TGGT1_305340 (Corepressor complex CRC230) in Toxoplasma gondii [S7VWG3]

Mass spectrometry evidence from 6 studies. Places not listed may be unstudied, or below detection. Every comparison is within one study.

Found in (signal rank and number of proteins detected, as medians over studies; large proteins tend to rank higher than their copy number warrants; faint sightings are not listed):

* tachyzoites: #340 of 4400 (3 studies, 140 to 440)
* cultured cells: #420 of 2600 (1 study)

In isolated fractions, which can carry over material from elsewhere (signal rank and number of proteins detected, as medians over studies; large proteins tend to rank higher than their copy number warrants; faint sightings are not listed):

* tachyzoites, cytoskeleton: #230 of 980 (1 study)

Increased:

* Toxoplasma gondii infection vs uninfected, in cultured human cells: quantified only in infected (n=6)